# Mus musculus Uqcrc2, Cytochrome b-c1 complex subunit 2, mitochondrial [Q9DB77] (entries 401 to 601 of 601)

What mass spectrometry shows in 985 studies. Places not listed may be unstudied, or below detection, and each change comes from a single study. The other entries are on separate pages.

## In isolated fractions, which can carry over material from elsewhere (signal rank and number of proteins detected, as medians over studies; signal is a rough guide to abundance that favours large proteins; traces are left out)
brain, synaptoneurosomes — #120 of 4300 (1 study)
cerebral cortex, synaptic fraction — #75 of 1700 (1 study)
skeletal muscle, myofibrillar fraction — #63 of 1100 (1 study)
brain, membranes — #120 of 3900 (3 studies, 99 to 140)
triceps brachii muscle, soluble fraction — #53 of 720 (1 study)
striatum, synaptosomes — #130 of 4300 (2 studies, 50 to 210)
neocortex, polysomes — #89 of 2000 (1 study)
retina, membranes — #100 of 2600 (2 studies, 45 to 160)
liver, cytoplasm — #160 of 6600 (1 study)
cerebral cortex, synaptoneurosomes — #150 of 5500 (2 studies, 100 to 200)
skeletal muscle, soluble fraction — #110 of 3100 (1 study)
spinal cord, insoluble fraction — #130 of 3800 (1 study)
cerebellar neurons, axons — #78 of 1100 (1 study)
sciatic nerve, myelin — #75 of 1000 (1 study)
striatum, crude synaptosomes — #70 of 830 (1 study)
hippocampus, FACS-sorted mossy fiber synaptosomes — #120 of 2400 (1 study)
intestine, integral membranes — #110 of 1900 (1 study)
hippocampus, P2 membrane fraction — #140 of 2900 (1 study)
forebrain, integral membranes — #110 of 1900 (1 study)
bone marrow, membranes — #240 of 8500 (1 study)
primary hepatocytes, insoluble fraction — #120 of 2200 (1 study)
GT1-7 cells, mitochondria — #160 of 3400 (1 study)
brain microvessels, microvascular fragments — #270 of 9100 (1 study)
cortical neurons, axons — #98 of 1100 (1 study)
GT1-7 cells, light organelle pellet — #190 of 3500 (1 study)
urinary bladder, integral membranes — #140 of 1800 (1 study)
C2C12 cells, nucleus — #250 of 5800 (1 study)
brain, extracellular vesicles — #120 of 1300 (3 studies, 120 to 330)
brain, myelin — #87 of 640 (5 studies, 55 to 230)
splenic dendritic cells, intracellular compartment — #130 of 1500 (1 study)
triceps brachii muscle, myofibrillar fraction — #77 of 460 (1 study)
cortical neuron neurites, neurites — #260 of 4500 (1 study)
spleen, integral membranes — #180 of 2200 (1 study)
lung, integral membranes — #180 of 2200 (1 study)
pancreas, soluble fraction — #250 of 4000 (1 study)
embryonic fibroblasts, membranes — #260 of 3700 (1 study)
4T1 cells, big extracellular vesicles — #110 of 620 (1 study)
mesothelial cells, membranes — #350 of 6000 (1 study)
neocortex, 80S ribosomes — #220 of 2200 (1 study)
induced regulatory T cells, cell surface — #230 of 2400 (1 study)
adipocytes, extracellular vesicles — #200 of 1800 (1 study)
cerebral cortex, cytosol — #460 of 8200 (1 study)
stem cells, chromatin — #340 of 4300 (1 study)
striatum, extracellular vesicles — #150 of 790 (1 study)
retina outer nuclear layer, outer nuclear layer — #300 of 3200 (1 study)
kidney, nuclear extract — #450 of 7200 (1 study)
small intestinal epithelial cells, membranes — #440 of 6400 (1 study)
testis, 80S ribosomes — #220 of 1400 (1 study)
lung, extracellular vesicles — #320 of 2600 (1 study)
tail tendon, soluble fraction — #320 of 2600 (1 study)
embryonic stem cells, cell surface — #210 of 1000 (1 study)
splenic dendritic cells, plasma membrane — #250 of 1400 (1 study)
brain, nucleus — #390 of 3100 (1 study)
lung, soluble fraction — #310 of 1900 (1 study)
RAW264.7 cells, phagosomes — #370 of 2800 (1 study)
liver, nuclear extract — #600 of 6500 (1 study)
skeletal muscle, insoluble fraction — #310 of 1800 (1 study)
lung, insoluble fraction — #340 of 2000 (1 study)
Engelbreth-Holm-Swarm sarcoma, extracellular matrix — #320 of 1600 (1 study)
Neuro-2a cells, soluble fraction — #280 of 1300 (1 study)
skeletal muscle, cytosol — #320 of 1500 (1 study)
embryonic stem cells, nuclear extract — #510 of 3800 (1 study)
bone marrow-derived dendritic cells, phagosomes — #420 of 2300 (1 study)
pachytene/diplotene/diakinesis spermatocytes, chromatin — #410 of 2000 (1 study)
liver, extracellular vesicles — #340 of 1400 (1 study)
lung, nuclear extract — #880 of 7400 (1 study)
hepatic stellate cells, membranes — #640 of 3900 (1 study)
placenta, extracellular vesicles — #360 of 1200 (1 study)
brain, pericentric heterochromatin — #560 of 2800 (1 study)
gonadal white adipocytes, culture medium — #940 of 6900 (1 study)
iKras PDAC cells, OOPS organic phase — #600 of 2600 (1 study)
bone marrow-derived macrophages, phagosomes — #560 of 2100 (1 study)
liver, nucleus — #660 of 2800 (1 study)
embryonic stem cells, cytosol — #750 of 3300 (1 study)
J774 macrophages, light membranes — #770 of 3100 (1 study)
primary hepatocytes, culture medium — #780 of 2900 (1 study)
primary myoblasts, cytoplasm — #1100 of 3800 (1 study)
MH-S cells, extracellular vesicles — #1300 of 4300 (1 study)
pluripotent stem cells, chromatin — #1600 of 5600 (1 study)
C2C12 cells, cytoplasm — #1900 of 6900 (1 study)

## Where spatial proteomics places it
mitochondrion — cortical neurons, primary neurons, kidney, liver, tibialis anterior muscle, E14TG2a cells, RAW264.7 cells

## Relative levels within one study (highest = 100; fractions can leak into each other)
heart mitochondria 100, brown adipose tissue mitochondria 64, kidney mitochondria 31, liver mitochondria 30
right ventricle 100, left ventricle 61, left atrium 49, right atrium 46
heart 100, kidney 62, cerebellum 53, skeletal muscle 51, down to lung 37
kidney 100, lung 42, thymus 11, spleen 9
brain nucleus 100, brain pericentric heterochromatin 40, liver nucleus 34, liver pericentric heterochromatin 14
skeletal muscle 100, muscle-tendon junction 98, tendon 38
heart 100, skeletal muscle 41, kidney 19, brain 19, down to spleen 3
dorsal spinal cord 100, dorsal root ganglion 45, sciatic nerve 40, paw skin 40
fractions of 4T1 cells: motile vesicles 100, blebbisomes 48, 2800 g pellet 41, large extracellular vesicles 9, down to small extracellular vesicles 1

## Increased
Compound 27 Elovl1 inhibitor (7 days) vs vehicle, in membrane fraction of bone marrow cells from INR leukemic mice co-cultured with bone marrow endothelial cells: 1.9-fold (n=3)
4 weeks vs 1 week of age, in brain of C57BL/6J mice: 2.5-fold (n=9)
12 weeks high-fat diet vs chow diet, in wild type, in brown adipose tissue of mice: 1.5-fold (n=4)
CD3/CD28 activation for 24 h vs non-stimulated, empty vector, in primary CD4+ T cells from mice transduced with an empty vector: 1.6-fold (n=4)
CD3/CD28 activation for 48 h vs non-stimulated, empty vector, in primary CD4+ T cells from mice transduced with an empty vector: 1.8-fold (n=4)
neonatal vs normal-hearing adult, in cochleae of male BALB/c mice vs cochleae of adult male BALB/c mice: 2.7-fold (n=3)
DSS colitis day 80 vs healthy, in decellularized extracellular matrix of colon from mice: 1.6-fold (n=5)
CYLD-deficient vs wild-type, day 3 of reprogramming, in mouse embryonic fibroblasts and early iPSC colonies during reprogramming with Yamanaka factors: 1.8-fold (n=3)
CYLD-deficient vs wild-type, day 4 of reprogramming, in mouse embryonic fibroblasts and early iPSC colonies during reprogramming with Yamanaka factors: 1.8-fold (n=3)
CLPP siRNA vs control, both treated with 1.5 mM IMT for 48 h, in mouse embryonic fibroblasts: 1.7-fold (n=4)
COX10 knockout vs wild type, in gastrocnemius muscle of adult male mice: 1.7-fold (n=3)
hypoxia (10% O2) 48 h vs normoxia, in mouse HL-1 cardiomyocyte cells: 1.6-fold (n=3)
differentiated enterocyte-like state (Wnt inhibition with IWP-2) vs crypt-like state (Wnt stimulation with CHIR99021), in mini-gut organoids grown from mouse Lgr5+ intestinal stem cells in Matrigel: 1.7-fold (n=3)
differentiated (Wnt inhibition, IWP-2) vs crypt-like (Wnt stimulation, CHIR99021), in mini-gut organoids grown in Matrigel from mouse Lgr5+ intestinal stem cells: 1.7-fold (n=3)
4 weeks vs 1 week of age, in kidney of C57BL/6J mice: 3-fold (n=10)
AML1-ETO-driven vs MLL-AF9-driven leukemia, in leukemia stem cell-enriched GFP+Kit+ bone marrow cells from mice transplanted with LSK cells transduced with an oncogene: 1.5-fold (n=4)
4 weeks vs 1 week of age, in liver of C57BL/6J mice: 1.6-fold (n=10)
cycloheximide vs control, in mouse NIH/3T3 fibroblasts: 1.5-fold (n=4)
24 h 2D culture of primary hepatocytes vs whole liver, in primary hepatocytes isolated from liver of adult male C57BL/6NTac mice and 2D-cultured vs liver of adult male C57BL/6NTac mice: 3.2-fold (n=8)
zygotene vs leptotene spermatocytes, in sorted male germ cells from mouse testis: 1.5-fold (n=3)
cold (5 °C) vs thermoneutral (30 °C), 3 weeks, in subcutaneous white adipose tissue of male C57BL/6J mice: 4-fold (n=5)
5% protein vs 20% protein diet, both high-carbohydrate, wild type, in white adipose tissue of mice: 2.3-fold (n=4)

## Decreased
Lactobacillus reuteri lysate vs untreated, day 8 of differentiation, in 3T3-L1 adipocytes differentiated in culture: 1.8-fold (n=4)
germline Ucp1 knockout vs wild type, in brown adipose tissue of adult mice: 1.6-fold (n=8)
Cct8 knockout vs wild type, resting, in naive CD4 T cells sorted from lymph nodes of mice: 1.8-fold (n=3)
DSS colitis day 10 vs healthy, in decellularized extracellular matrix of colon from mice: 1.9-fold (n=5)
wild-type C. rodentium-attached cells (6 dpi) vs uninfected, in EpCAM+ colonic epithelial cells sorted from distal colon of C57BL/6 mice: 1.5-fold (n=3)
CRM12 C. rodentium-attached cells (6 dpi) vs uninfected, in EpCAM+ colonic epithelial cells sorted from distal colon of C57BL/6 mice: 1.4-fold (n=3)
Usp30 knockout vs wild type, IL-2 maintained, in in vitro activated cytotoxic T lymphocytes from mouse, maintained in IL-2: 2.9-fold (n=4)
Usp30 knockout vs wild type, both restimulated with anti-CD3 for 4.5 h, in in vitro activated cytotoxic T lymphocytes from mouse, maintained in IL-2: 2.5-fold (n=4)
Usp30 knockout vs wild type, both restimulated with anti-CD3 for 4.5 h plus cycloheximide, in in vitro activated cytotoxic T lymphocytes from mouse, maintained in IL-2: 3.1-fold (n=4)
1.5 mM IMT (48 h) vs untreated control, in mouse embryonic fibroblasts: 1.7-fold (n=4)
2iL to serum/LIF for 7 days vs 2iL, in mouse E14Tg2a embryonic stem cells: 1.5-fold (n=3)
RAPIDASH eluate vs sucrose cushion pellet, in ribosome-associated proteins enriched by RAPIDASH from mouse E14 embryonic stem cells vs ribosome-containing sucrose cushion pellet from mouse E14 embryonic stem cells: 1.4-fold (n=3)
8 weeks high-fat diet vs 8 weeks regular chow, in epididymal visceral white adipose tissue of mice: 1.6-fold (n=5)
4 weeks high-fat diet then 4 weeks chow vs 8 weeks regular chow, in epididymal visceral white adipose tissue of mice: 1.7-fold (n=5)
Ssbp1 knockout vs control, in ultrapure mitochondria isolated from hearts of 11-week-old mice: 6.3-fold (n=5)
Ssbp1 knockout vs control, in ultrapure mitochondria isolated from hearts of 17-week-old mice: 11-fold (n=5)
heterozygous Chchd10 mutant knock-in vs wild type, in heart tissue of mice: 2.2-fold (n=4)
Polrmt knockout vs control, in Percoll-purified mitochondria from hearts of mice: 3-fold (n=9)
Tfam knockout vs control, in Percoll-purified mitochondria from hearts of mice: 5.4-fold (n=2)
Mterf4 knockout vs control, in Percoll-purified mitochondria from hearts of mice: 3.9-fold (n=4)
Twnk knockout vs control, in Percoll-purified mitochondria from hearts of mice: 2.2-fold (n=3)
AAV wild-type Rbm20 vs PBS, in wild-type mice, in hearts of mice: 1.3-fold (n=4)
Rbm20 P635L knock-in vs wild type, in NP-40 soluble fraction of left ventricles of 14-17 week old mice: 1.3-fold (n=6)
Rbm20 R636Q knock-in vs wild type, in NP-40 soluble fraction of left ventricles of 14-17 week old mice: 1.5-fold (n=6)
extracellular Kdo2-lipid A (1 ng/mL, 24 h) vs untreated, in immortalized bone-marrow-derived macrophages from mice: 1.7-fold (n=3)
Pam3CSK4 priming then transfected Kdo2-lipid A vs untreated, in immortalized bone-marrow-derived macrophages from mice: 2.5-fold (n=3)
Pam3CSK4 priming then transfected lipid IVa vs untreated, in immortalized bone-marrow-derived macrophages from mice: 3-fold (n=3)
high-fat diet-induced obesity vs chow-fed control, in inguinal white adipose tissue of adult male C57BL/6J mice: 2-fold (n=5)
wild-type Citrobacter rodentium infection vs uninfected, in intestinal epithelial cells isolated from the colon of mice: 1.3-fold (n=2)
unilateral ureteral obstruction vs sham operation, in kidney of adult mice: 4.4-fold (n=5)
postnatal day 30 vs postnatal day 1, wild type, in whole lenses of postnatal day 30 C57BL/6J mice vs whole lenses of postnatal day 1 C57BL/6J mice: 1.4-fold (n=3)
DEN-induced tumor vs nontumor tissue of DEN-treated mice, in mitochondria isolated from liver of adult C3H/HeJ mice: 1.9-fold (n=9)
Apc/Smad4 intestinal cancer cachexia vs wild-type littermates, males, in liver of C57BL/6N-background mice: 1.3-fold (n=2)
SEKI melanoma xenograft cachexia vs tumour-free controls, females, in liver of BALB/c nude mice: 1.4-fold (n=2)
CCl4 vs olive oil control, in liver of male C57BL/6 mice: 1.3-fold (n=3)
MYC-driven hepatocellular carcinoma (MYC on) vs normal liver (MYC off), in liver of LAP-tTA/tetO-MYC mice: 2-fold (n=9)
IMT vs vehicle, both on a chow diet, in liver tissue of adult male C57BL/6N mice on a chow diet: 2.9-fold (n=3)
IMT vs vehicle, both on a high-fat diet, in liver tissue of adult male C57BL/6N mice on a high-fat diet: 2.5-fold (n=3)
IMT vs vehicle, both on a chow diet, in ultrapure mitochondria isolated from liver of adult male C57BL/6N mice on a chow diet: 2.9-fold (n=3)
IMT vs vehicle, both on a high-fat diet, in ultrapure mitochondria isolated from liver of adult male C57BL/6N mice on a high-fat diet: 2.2-fold (n=3)
hepatocyte-specific Atg7 knockout vs control, in cytoplasmic fraction of livers from 3-month-old C57BL/6 mice: 1.8-fold
hepatocyte Atg7 knockout with p62 S351A vs control, in cytoplasmic fraction of livers from 3-month-old C57BL/6 mice: 1.7-fold
lean-mouse adipocyte EVs (ultracentrifugation) vs vehicle, in SILAC heavy-labelled mouse MIN6 insulinoma cells: 1.6-fold (n=4)
Mycobacterium abscessus infection vs uninfected, in microvesicles isolated from culture medium of mouse RAW 264.7 macrophages: 1.6-fold (n=3)
Pkp2 conditional knockout vs control, in right ventricle of mice: 1.9-fold (n=5)
CAG-TFAM overexpression vs control, in skeletal muscle of C57BL/6N mice: 4.8-fold (n=4)
Tmem232 knockout vs wild type, in sperm from the cauda epididymis of 8-week-old male mice: 1.6-fold (n=3)
smooth muscle-specific LRP1 knockout vs wild type, in superior mesenteric artery of 14-week-old mice: 2.3-fold (n=4)
proximal tubule megalin deletion vs Cre-negative control, before cardiac arrest and CPR, in 24 h urine collections from adult LRP2(fl/fl);apoE-Cre mice: 2.6-fold (n=2)

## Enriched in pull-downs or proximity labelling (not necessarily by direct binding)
Twinkle-APEX2 vs empty vector, in APEX2 proximity-labelling streptavidin pull-downs from mouse C2C12 myoblasts: 2.7-fold (n=3)
doxycycline-induced V2 complementation vs no doxycycline, in BiCAP GFP-trap pull-downs of FAM134B1-Venus fragment complexes from C2C12 myotubes: 2.5-fold (n=4)
CD5-OST pull-down vs wild-type control pull-down, not stimulated, in Strep-Tactin pull-downs from short-term expanded primary CD4+ T cells of mice: 2.4-fold (n=3)
CD5-OST pull-down vs wild-type control pull-down, anti-CD3 and anti-CD4 stimulation for 300 s, in Strep-Tactin pull-downs from short-term expanded primary CD4+ T cells of mice: 2.3-fold (n=3)
Advillin-Cre TurboID vs Cre-negative control, both given biotin water, in streptavidin pull-downs from L3-L5 dorsal root ganglia of adult mice fed biotin water: 47-fold (n=8)
BioID2-CLUH vs GFP-BioID2, in streptavidin pull-downs of biotinylated proteins from mouse E14 embryonic stem cells: quantified only in ESC BioID2-CLUH (n=3)
photocatalyst CAT-S labeling vs no-catalyst control, in streptavidin pull-downs of mitochondrial proximity-labeled proteins from dissociated kidney cells of healthy C57BL/6 mice: 2.8-fold (n=3)
Advillin-Cre TurboID vs Cre-negative control, both given biotin water, in streptavidin pull-downs from plantar paw skin of adult mice fed biotin water: quantified only in TurboID peripheral terminals (n=9)
B2 SINE 5' fragment RNA pull-down vs biotin-only pull-down, in sciatic nerve axoplasm of mice, pulled down with biotinylated RNA: 3.7-fold (n=3)
B2 SINE 3' fragment RNA pull-down vs biotin-only pull-down, in sciatic nerve axoplasm of mice, pulled down with biotinylated RNA: 2.6-fold (n=3)

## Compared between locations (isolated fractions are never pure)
big EVs vs small EVs, in Mus musculus 4T1 cells: quantified only in big EVs (n=3)
MoVes vs small EVs, in extracellular vesicles from mouse 4T1 breast cancer cells: 310-fold higher (n=3)
MoVes vs large EVs, in extracellular vesicles from mouse 4T1 breast cancer cells: 9.6-fold higher (n=3)
isolated brain endothelial cells vs full brain tissue, in Mus musculus: 1.6-fold lower (n=4)
dorsal spinal cord vs dorsal root ganglia, in Mus musculus: 2.2-fold higher (n=6)
heart vs brown adipose tissue, in Mus musculus mitochondria: 1.6-fold higher (n=5)
heart vs skeletal muscle, in Mus musculus: 1.9-fold higher (n=4)
crypt region (Paneth cell-enriched) vs smooth muscle, in laser-capture microdissected regions of mouse small intestine: 9.6-fold lower (n=3)
kidney vs brain, in Mus musculus: 1.5-fold higher (n=2)
kidney vs liver, ZT7, in Mus musculus nuclear extract: 3.5-fold higher (n=3)
kidney vs liver, ZT10, in Mus musculus nuclear extract: 1.6-fold higher (n=3)
abscess vs cortex, 4 days post infection, in Mus musculus: 2-fold lower (n=3)
liver vs heart, in Mus musculus mitochondria: 3.2-fold lower (n=5)
liver vs kidney, in Mus musculus: 1.4-fold lower (n=4)
lung vs kidney, in Mus musculus: 2.7-fold lower (n=3)
lung vs liver, ZT7, in Mus musculus nuclear extract: 2.3-fold higher (n=3)
lung vs liver, ZT10, in Mus musculus nuclear extract: 3.6-fold lower (n=3)
mesangial cells vs endothelial cells, in Mus musculus: 1.6-fold higher (n=5)
outer nuclear layer vs photoreceptor segments, in control mice, in Mus musculus: 7.1-fold lower (n=6)
right atrium vs right ventricle, in heart tissue of mice: 2.2-fold lower (n=3)
epithelial cell-enriched fraction vs whole jejunum tissue, in Mus musculus: 1.8-fold higher (n=9)
TIS vs parental cell lysate, in Mus musculus T-cell blasts: 5.7-fold lower (n=3)
exosomes vs parental cell lysate, in Mus musculus T-cell blasts: 3.5-fold lower (n=3)
TIS vs parental cell lysate, in Mus musculus T-cell blasts: 2.9-fold lower (n=3)
exosomes vs parental cell lysate, in Mus musculus T-cell blasts: 8.6-fold lower (n=3)
tendon vs central muscle, in soleus muscle of mice, dissected into parts: 2.6-fold lower (n=4)
tendon vs muscle-tendon junction, in soleus muscle of mice, dissected into parts: 2.7-fold lower (n=4)

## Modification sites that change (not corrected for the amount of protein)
K162 lactylation (Q9DB77): controlled cortical impact vs sham, in cortex of mice: 2-fold lower (n=5)
S368 phosphorylation (Q9DB77): ERRα knockout vs wild type, in hearts of 15-week-old male FVB mice: quantified only in ERRα KO (n=5)
S368 phosphorylation (Q9DB77): ErbB2 knock-in with ERRα knockout vs wild type, in hearts of 15-week-old male FVB mice: quantified only in KI:KO (n=5)